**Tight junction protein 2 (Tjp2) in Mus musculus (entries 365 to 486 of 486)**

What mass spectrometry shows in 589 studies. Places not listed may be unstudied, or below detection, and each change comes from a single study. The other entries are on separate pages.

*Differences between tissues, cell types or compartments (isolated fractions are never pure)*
- MoVes vs small EVs — extracellular vesicles from mouse 4T1 breast cancer cells — 2.3x higher (n=3)
- MoVes vs large EVs — extracellular vesicles from mouse 4T1 breast cancer cells — 1.7x higher (n=3)
- brain capillary fraction vs whole brain lysate — Mus musculus — 4.6x higher (n=4)
- isolated brain endothelial cells vs full brain tissue — Mus musculus — 15x higher (n=4)
- cerebellum vs hippocampus, males — Mus musculus synaptic membranes — 2.6x higher (n=4)
- cerebellum vs frontal cortex — Mus musculus — 1.8x higher (n=8)
- BFP-positive vs reporter-negative cells — FACS-sorted cells from mouse embryonic stem cell-derived gastruloids — 1.8x higher (n=3)
- kidney vs liver, ZT4 — Mus musculus nuclear extract — 1.7x lower (n=3)
- lung vs kidney — Mus musculus — quantified only in lung (n=3)
- lung vs liver — Mus musculus membranes — 41x higher (n=3)
- lung vs liver, ZT7 — Mus musculus nuclear extract — 2.8x higher (n=3)
- lung vs liver, ZT10 — Mus musculus nuclear extract — 7.8x higher (n=3)
- podocytes vs endothelial cells — Mus musculus — 2x lower (n=5)
- outer nuclear layer vs photoreceptor segments, in control mice — Mus musculus — 1.7x higher (n=6)
- epithelial cell-enriched fraction vs whole jejunum tissue — Mus musculus — 1.7x higher (n=9)
- TIS vs parental cell lysate — Mus musculus T-cell blasts — 2.8x lower (n=3)
- exosomes vs parental cell lysate — Mus musculus T-cell blasts — 2.3x lower (n=3)

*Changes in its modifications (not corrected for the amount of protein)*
- S1044 phosphorylation (Q9Z0U1): chronic insulin vs untreated, both insulin-stimulated — mouse 3T3-L1 adipocytes differentiated in culture — 2x higher (n=4)
- S107 phosphorylation (Q9Z0U1): hepatocyte Lkb1 knockout vs wild type, fasted — liver of adult male fasted mice with inducible hepatocyte-specific Lkb1 deletion or Cre-negative Lkb1 flox littermate controls — 6.6x lower (n=4)
- S111 phosphorylation (Q9Z0U1): 72 h of epiblast-like cell induction vs untreated — mouse embryonic stem cells (E14TG2a) differentiated towards epiblast-like cells — 3.9x higher (n=4)
- S1133 phosphorylation (Q9Z0U1): HBSS starvation (1 h) vs fed DMEM, in ULK1-re-expressing cells — ULK1/ULK2 double knockout mouse embryonic fibroblasts — 1.7x lower (n=5)
- S1133 phosphorylation (Q9Z0U1): 5 min of epiblast-like cell induction vs untreated — mouse embryonic stem cells (E14TG2a) differentiated towards epiblast-like cells — 4.6x higher (n=4)
- S1133 phosphorylation (Q9Z0U1): 30 min of epiblast-like cell induction vs untreated — mouse embryonic stem cells (E14TG2a) differentiated towards epiblast-like cells — 5.9x higher (n=4)
- S1133 phosphorylation (Q9Z0U1): 1 h of epiblast-like cell induction vs untreated — mouse embryonic stem cells (E14TG2a) differentiated towards epiblast-like cells — 4.6x higher (n=4)
- S1133 phosphorylation (Q9Z0U1): 4OHT induction of cRAF-ErT2 (2 h) vs non-induced, both with DMSO — Erk1-knockout, Erk2-null mouse embryonic stem cells expressing analogue-sensitive Erk2 Q103A and inducible cRAF-ErT2 — 2.1x higher (n=3)
- S1133 phosphorylation (Q9Z0U1): 1-NM-PP1 vs DMSO pretreatment, both with 4OHT induction — Erk1-knockout, Erk2-null mouse embryonic stem cells expressing analogue-sensitive Erk2 Q103A and inducible cRAF-ErT2 — 1.9x lower (n=3)
- S1133 phosphorylation (Q9Z0U1): full-length Fgfr2 overexpression vs GFP — mouse NMuMG mammary epithelial cells stably expressing the indicated construct — 1.8x higher (n=4)
- S1133 phosphorylation (Q9Z0U1): Fgfr2 lacking exon 18 overexpression vs GFP — mouse NMuMG mammary epithelial cells stably expressing the indicated construct — 2.1x higher (n=4)
- S1133+S1136 phosphorylation (Q9Z0U1): TrkC D240A;D242A knock-in vs wild type — cortex of 4-6 week-old mice — 1.5x lower (n=4)
- S1136 phosphorylation (Q9Z0U1): chronic insulin vs untreated, both insulin-stimulated — mouse 3T3-L1 adipocytes differentiated in culture — 1.9x higher (n=4)
- S1136 phosphorylation (Q9Z0U1): TNF vs untreated, both insulin-stimulated — mouse 3T3-L1 adipocytes differentiated in culture — 1.5x higher (n=4)
- S1136 phosphorylation (Q9Z0U1): TNF vs untreated, both unstimulated — mouse 3T3-L1 adipocytes differentiated in culture — 1.6x higher (n=4)
- S1136 phosphorylation (Q9Z0U1): JAK2 V617F vs wild-type JAK2, both untreated — mouse Ba/F3 pro-B cells expressing JAK2 — 1.6x lower (n=4)
- S1136 phosphorylation (Q9Z0U1): 4OHT induction of cRAF-ErT2 (2 h) vs non-induced, both with DMSO — Erk1-knockout, Erk2-null mouse embryonic stem cells expressing analogue-sensitive Erk2 Q103A and inducible cRAF-ErT2 — 2.2x higher (n=3)
- S1136 phosphorylation (Q9Z0U1): 1-NM-PP1 vs DMSO pretreatment, both with 4OHT induction — Erk1-knockout, Erk2-null mouse embryonic stem cells expressing analogue-sensitive Erk2 Q103A and inducible cRAF-ErT2 — 2x lower (n=3)
- S1136 phosphorylation (Q9Z0U1): 450 mOsm/l medium vs 350 mOsm/l control, both at 37 °C — quiescent primary lung fibroblasts from mice, grown to confluence in culture — 1.6x higher (n=2)
- S1136 phosphorylation (Q9Z0U1): 32 °C vs 37 °C, both in 350 mOsm/l medium — quiescent primary lung fibroblasts from mice, grown to confluence in culture — 1.6x higher (n=2)
- S1136 phosphorylation (Q9Z0U1): Fgfr2 lacking exon 18 overexpression vs GFP — mouse NMuMG mammary epithelial cells stably expressing the indicated construct — 1.5x higher (n=4)
- S136 phosphorylation (Q9Z0U1): 4OHT induction of cRAF-ErT2 (2 h) vs non-induced, both with DMSO — Erk1-knockout, Erk2-null mouse embryonic stem cells expressing analogue-sensitive Erk2 Q103A and inducible cRAF-ErT2 — 2.1x lower (n=3)
- S140 phosphorylation (Q9Z0U1): insulin stimulation vs no insulin, both untreated — 3T3-L1 adipocytes differentiated in culture from fibroblasts — 4.1x higher (n=4)
- S140 phosphorylation (Q9Z0U1): JAK2 V617F vs wild-type JAK2, both untreated — mouse Ba/F3 pro-B cells expressing JAK2 — 2.5x lower (n=4)
- S140 phosphorylation (Q9Z0U1): 24 h of epiblast-like cell induction vs untreated — mouse embryonic stem cells (E14TG2a) differentiated towards epiblast-like cells — 7.3x higher (n=4)
- S145 phosphorylation (Q9Z0U1): insulin (100 nM, 10 min) vs no insulin, in control cells — mouse 3T3-L1 adipocytes differentiated in culture — 5.5x higher (n=6)
- S147 phosphorylation (Q9Z0U1): insulin stimulation vs no insulin, both untreated — 3T3-L1 adipocytes differentiated in culture from fibroblasts — 3.6x higher (n=4)
- S147 phosphorylation (Q9Z0U1): insulin (100 nM, 10 min) vs no insulin, in TNF-treated cells — mouse 3T3-L1 adipocytes differentiated in culture — 2.2x higher (n=4)
- S147 phosphorylation (Q9Z0U1): insulin (100 nM, 10 min) vs no insulin, in MPQ-treated cells — mouse 3T3-L1 adipocytes differentiated in culture — 2.7x higher (n=4)
- S147 phosphorylation (Q9Z0U1): dexamethasone vs untreated, both insulin-stimulated — mouse 3T3-L1 adipocytes differentiated in culture — 1.6x lower (n=4)
- S147 phosphorylation (Q9Z0U1): JAK2 V617F vs wild-type JAK2, both untreated — mouse Ba/F3 pro-B cells expressing JAK2 — 2.1x lower (n=4)
- S147 phosphorylation (Q9Z0U1): 24 h of epiblast-like cell induction vs untreated — mouse embryonic stem cells (E14TG2a) differentiated towards epiblast-like cells — 14x higher (n=4)
- S186 phosphorylation (Q9Z0U1): JAK2 V617F vs wild-type JAK2, both untreated — mouse Ba/F3 pro-B cells expressing JAK2 — 4.6x lower (n=4)
- S186 phosphorylation (Q9Z0U1): EPO vs untreated, wild-type JAK2 — mouse Ba/F3 pro-B cells expressing JAK2 — 3.4x lower (n=4)
- S205 phosphorylation (Q9Z0U1): 4OHT induction of cRAF-ErT2 (2 h) vs non-induced, both with DMSO — Erk1-knockout, Erk2-null mouse embryonic stem cells expressing analogue-sensitive Erk2 Q103A and inducible cRAF-ErT2 — 2.2x lower (n=3)
- S205 phosphorylation (Q9Z0U1): 1-NM-PP1 vs DMSO pretreatment, both with 4OHT induction — Erk1-knockout, Erk2-null mouse embryonic stem cells expressing analogue-sensitive Erk2 Q103A and inducible cRAF-ErT2 — 1.4x higher (n=3)
- S213 phosphorylation (Q9Z0U1): 450 mOsm/l medium vs 350 mOsm/l control, both at 37 °C — quiescent primary lung fibroblasts from mice, grown to confluence in culture — 1.4x higher (n=2)
- S239 phosphorylation (Q9Z0U1): Ybx1 shRNA knockdown vs non-targeting shRNA — mouse Ba/F3 pro-B cells expressing JAK2 V617F — 1.7x lower (n=4)
- S239 phosphorylation (Q9Z0U1): long-acting glucagon analogue vs vehicle, chow diet — liver of mice — 1.6x lower (n=4)
- S241 phosphorylation (Q9Z0U1): TrkC D240A;D242A knock-in vs wild type — cortex of 4-6 week-old mice — 1.5x lower (n=4)
- S263 and/or S265 and/or S267 phosphorylation (Q9Z0U1): dexamethasone vs untreated, both insulin-stimulated — mouse 3T3-L1 adipocytes differentiated in culture — 1.5x lower (n=4)
- S263 and/or S265 and/or S267 phosphorylation (Q9Z0U1): dexamethasone vs untreated, both unstimulated — mouse 3T3-L1 adipocytes differentiated in culture — 1.6x lower (n=4)
- S265 phosphorylation (Q9Z0U1): JAK2 V617F vs wild-type JAK2, both untreated — mouse Ba/F3 pro-B cells expressing JAK2 — 19x higher (n=4)
- S265 and/or S267 phosphorylation (Q9Z0U1): ErbB2 knock-in with ERRα knockout vs wild type — hearts of 15-week-old male FVB mice — 11x lower (n=5)
- S267 phosphorylation (Q9Z0U1): JAK2 V617F vs wild-type JAK2, both untreated — mouse Ba/F3 pro-B cells expressing JAK2 — 7.2x higher (n=4)
- S267 phosphorylation (Q9Z0U1): EPO vs untreated, wild-type JAK2 — mouse Ba/F3 pro-B cells expressing JAK2 — 6.1x higher (n=4)
- S378 phosphorylation (Q9Z0U1): dexamethasone vs untreated, both insulin-stimulated — mouse 3T3-L1 adipocytes differentiated in culture — 1.5x lower (n=4)
- S378 phosphorylation (Q9Z0U1): ruxolitinib and EPO vs EPO alone, wild-type JAK2 — mouse Ba/F3 pro-B cells expressing JAK2 — 1.7x higher (n=4)
- S378 phosphorylation (Q9Z0U1): etoposide (0.5 µM, 4 h) vs untreated — mouse embryonic stem cells grown in SILAC medium — 1.5x lower (n=2)
- S378 phosphorylation (Q9Z0U1): 32 °C vs 37 °C, both in 350 mOsm/l medium — quiescent primary lung fibroblasts from mice, grown to confluence in culture — 1.3x higher (n=2)
- S380 phosphorylation (Q9Z0U1): dexamethasone vs untreated, both insulin-stimulated — mouse 3T3-L1 adipocytes differentiated in culture — 1.5x lower (n=4)
- S380 phosphorylation (Q9Z0U1): EPO vs untreated, wild-type JAK2 — mouse Ba/F3 pro-B cells expressing JAK2 — 1.5x lower (n=4)
- S380 phosphorylation (Q9Z0U1): ruxolitinib and EPO vs EPO alone, wild-type JAK2 — mouse Ba/F3 pro-B cells expressing JAK2 — 1.7x higher (n=4)
- S380 and/or S395 phosphorylation (Q9Z0U1): 32 °C vs 37 °C, both in 350 mOsm/l medium — quiescent primary lung fibroblasts from mice, grown to confluence in culture — 1.5x higher (n=2)
- S393 phosphorylation (Q9Z0U1): ruxolitinib and EPO vs EPO alone, wild-type JAK2 — mouse Ba/F3 pro-B cells expressing JAK2 — 1.7x higher (n=4)
- S393 phosphorylation (Q9Z0U1): day 3 vs day 1 after plating, Erk1 R84H — mouse NIH3T3 cell clones stably expressing human Erk1 — 3x higher (n=3)
- S395 phosphorylation (Q9Z0U1): TNF vs untreated, both insulin-stimulated — mouse 3T3-L1 adipocytes differentiated in culture — 1.7x higher (n=4)
- S395 phosphorylation (Q9Z0U1): TNF vs untreated, both unstimulated — mouse 3T3-L1 adipocytes differentiated in culture — 1.7x higher (n=4)
- S395 phosphorylation (Q9Z0U1): Fgfr2 lacking exon 18 overexpression vs GFP — mouse NMuMG mammary epithelial cells stably expressing the indicated construct — 1.8x higher (n=4)
- S410 phosphorylation (Q9Z0U1): dexamethasone vs untreated, both unstimulated — mouse 3T3-L1 adipocytes differentiated in culture — 2.6x higher (n=4)
- S410 phosphorylation (Q9Z0U1): 450 mOsm/l medium vs 350 mOsm/l control, both at 37 °C — quiescent primary lung fibroblasts from mice, grown to confluence in culture — 1.5x higher (n=2)
- S411 phosphorylation (Q9Z0U1): BVD-523 vs no inhibitor, Erk1 R84S, day 3 — mouse NIH3T3 cell clones stably expressing human Erk1 — 1.9x higher (n=3)
- S421 phosphorylation (Q9Z0U1): Fgfr2 lacking exon 18 overexpression vs GFP — mouse NMuMG mammary epithelial cells stably expressing the indicated construct — 1.6x lower (n=4)
- S430 phosphorylation (Q9Z0U1): JAK2 V617F vs wild-type JAK2, both untreated — mouse Ba/F3 pro-B cells expressing JAK2 — quantified only in WT untreated (n=4)
- S430 phosphorylation (Q9Z0U1): EPO vs untreated, wild-type JAK2 — mouse Ba/F3 pro-B cells expressing JAK2 — quantified only in WT untreated (n=4)
- S430 phosphorylation (Q9Z0U1): Ybx1 shRNA knockdown vs non-targeting shRNA — mouse Ba/F3 pro-B cells expressing JAK2 V617F — 2.2x lower (n=4)
- S430 phosphorylation (Q9Z0U1): day 3 vs day 1 after plating, Erk1 R84H — mouse NIH3T3 cell clones stably expressing human Erk1 — 6.2x lower (n=3)
- S441 phosphorylation (Q9Z0U1): 450 mOsm/l medium vs 350 mOsm/l control, both at 37 °C — quiescent primary lung fibroblasts from mice, grown to confluence in culture — 1.4x higher (n=2)
- S684 phosphorylation (Q9Z0U1): day 3 vs day 1 after plating, wild-type Erk1 — mouse NIH3T3 cell clones stably expressing human Erk1 — 3.1x lower (n=3)
- S811 phosphorylation (Q9Z0U1): EPO vs untreated, wild-type JAK2 — mouse Ba/F3 pro-B cells expressing JAK2 — 1.8x lower (n=4)
- S811 phosphorylation (Q9Z0U1): Ybx1 shRNA knockdown vs non-targeting shRNA — mouse Ba/F3 pro-B cells expressing JAK2 V617F — 3.4x lower (n=4)
- S902 phosphorylation (Q9Z0U1): EPO vs untreated, wild-type JAK2 — mouse Ba/F3 pro-B cells expressing JAK2 — 1.6x lower (n=4)
- S960 phosphorylation (Q9Z0U1): chronic insulin vs untreated, both insulin-stimulated — mouse 3T3-L1 adipocytes differentiated in culture — 1.6x higher (n=4)
- S960 phosphorylation (Q9Z0U1): TNF vs untreated, both insulin-stimulated — mouse 3T3-L1 adipocytes differentiated in culture — 1.5x higher (n=4)
- S960 phosphorylation (Q9Z0U1): 450 mOsm/l medium vs 350 mOsm/l control, both at 37 °C — quiescent primary lung fibroblasts from mice, grown to confluence in culture — 2x higher (n=2)
- S968 phosphorylation (Q9Z0U1): chronic insulin vs untreated, both insulin-stimulated — mouse 3T3-L1 adipocytes differentiated in culture — 1.6x higher (n=4)
- S968 phosphorylation (Q9Z0U1): TNF vs untreated, both unstimulated — mouse 3T3-L1 adipocytes differentiated in culture — 1.5x higher (n=4)
- S968 phosphorylation (Q9Z0U1): JAK2 V617F vs wild-type JAK2, both untreated — mouse Ba/F3 pro-B cells expressing JAK2 — 1.9x lower (n=4)
- S968 phosphorylation (Q9Z0U1): 450 mOsm/l medium vs 350 mOsm/l control, both at 37 °C — quiescent primary lung fibroblasts from mice, grown to confluence in culture — 1.5x higher (n=2)
- S968 phosphorylation (Q9Z0U1): 32 °C vs 37 °C, both in 350 mOsm/l medium — quiescent primary lung fibroblasts from mice, grown to confluence in culture — 1.5x higher (n=2)
- S982 phosphorylation (UID56459): 0.1 Gy X-rays vs unirradiated, 0.5 h after irradiation — mouse IB10 embryonic stem cells — 1.7x higher (n=6)
- S982 phosphorylation (Q9Z0U1): long-acting glucagon analogue vs vehicle, chow diet — liver of mice — 1.9x higher (n=4)
- S982 phosphorylation (Q9Z0U1): 32 °C vs 37 °C, both in 350 mOsm/l medium — quiescent primary lung fibroblasts from mice, grown to confluence in culture — 1.9x lower (n=2)
- S988 phosphorylation (Q9Z0U1): chronic insulin vs untreated, both insulin-stimulated — mouse 3T3-L1 adipocytes differentiated in culture — 1.9x higher (n=4)
- S988 phosphorylation (Q9Z0U1): antimycin A vs untreated, both insulin-stimulated — mouse 3T3-L1 adipocytes differentiated in culture — 2.3x lower (n=4)
- S988 phosphorylation (Q9Z0U1): chronic insulin vs untreated, both unstimulated — mouse 3T3-L1 adipocytes differentiated in culture — 2x higher (n=4)
- S988 phosphorylation (Q9Z0U1): antimycin A vs untreated, both unstimulated — mouse 3T3-L1 adipocytes differentiated in culture — 2.5x lower (n=4)
- S988 phosphorylation (Q9Z0U1): 32 °C vs 37 °C, both in 350 mOsm/l medium — quiescent primary lung fibroblasts from mice, grown to confluence in culture — 2.2x lower (n=2)
- S988 phosphorylation (Q9Z0U1): day 3 vs day 1 after plating, Erk1 R84H — mouse NIH3T3 cell clones stably expressing human Erk1 — 2.7x lower (n=3)
- S988 phosphorylation (Q9Z0U1): BVD-523 vs no inhibitor, Erk1 R84S, day 3 — mouse NIH3T3 cell clones stably expressing human Erk1 — 2.8x lower (n=3)
- S988 phosphorylation (Q9Z0U1): Fgfr2 lacking exon 18 overexpression vs GFP — mouse NMuMG mammary epithelial cells stably expressing the indicated construct — 2.8x higher (n=4)
- T435 phosphorylation (UID140395): 0.1 Gy X-rays vs unirradiated, 0.5 h after irradiation — mouse IB10 embryonic stem cells — 1.8x higher (n=6)
- T915 phosphorylation (Q9Z0U1): 1 h of epiblast-like cell induction vs untreated — mouse embryonic stem cells (E14TG2a) differentiated towards epiblast-like cells — 3.6x higher (n=4)
- Y1095 phosphorylation (Q9Z0U1): wild-type ULK1 vs kinase-dead ULK1 — mouse embryonic fibroblast lysate immobilized on beads, on-bead in vitro kinase assay — 7.8x lower (n=3)
- Y1095 phosphotyrosine (Q9Z0U1): Fgfr2 lacking exon 18 vs full-length Fgfr2 — mouse NMuMG mammary epithelial cells stably expressing the indicated construct — 3.2x lower (n=3)
- Y1134 phosphorylation (Q9Z0U1): chronic insulin vs untreated, both insulin-stimulated — mouse 3T3-L1 adipocytes differentiated in culture — 2.2x higher (n=4)
- Y1134 phosphorylation (Q9Z0U1): dexamethasone vs untreated, both unstimulated — mouse 3T3-L1 adipocytes differentiated in culture — 2.6x lower (n=4)
- Y1143 and/or S1151 phosphorylation (Q9Z0U1): insulin (100 nM, 10 min) vs no insulin, in control cells — mouse 3T3-L1 adipocytes differentiated in culture — 4.1x higher (n=6)
- Y1143 and/or S1151 phosphorylation (Q9Z0U1): antimycin A vs untreated, both insulin-stimulated — mouse 3T3-L1 adipocytes differentiated in culture — 2x lower (n=4)
- Y183 phosphotyrosine (Q9Z0U1): Fgfr2 lacking exon 18 vs full-length Fgfr2 — mouse NMuMG mammary epithelial cells stably expressing the indicated construct — 1.9x lower (n=3)
- Y403 phosphotyrosine (Q9Z0U1): Fgfr2 lacking exon 18 vs full-length Fgfr2 — mouse NMuMG mammary epithelial cells stably expressing the indicated construct — 2x higher (n=3)
- Y408 phosphorylation (Q9Z0U1): 450 mOsm/l medium vs 350 mOsm/l control, both at 37 °C — quiescent primary lung fibroblasts from mice, grown to confluence in culture — 1.4x higher (n=2)
- Y408 phosphotyrosine (Q9Z0U1): Fgfr2 lacking exon 18 vs full-length Fgfr2 — mouse NMuMG mammary epithelial cells stably expressing the indicated construct — 1.9x higher (n=3)
- Y408 phosphorylation (Q9Z0U1): norepinephrine (30 min) vs untreated — isolated pancreatic islets of mice — 1.4x higher (n=3)
- Y486 phosphotyrosine (Q9Z0U1): Fgfr2 lacking exon 18 vs full-length Fgfr2 — mouse NMuMG mammary epithelial cells stably expressing the indicated construct — 5.9x lower (n=3)